== ncw-4 (Non-anchored cell wall protein 4), Neurospora crassa ==

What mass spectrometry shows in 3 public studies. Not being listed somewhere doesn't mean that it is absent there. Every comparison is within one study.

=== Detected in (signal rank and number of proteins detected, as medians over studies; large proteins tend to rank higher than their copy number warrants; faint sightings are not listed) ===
- conidia — rank 100 of 3600 (1 study)
- cultured cells — rank 660 of 3200 (2 studies, 430 to 900)
- mycelium — rank 950 of 3600 (1 study)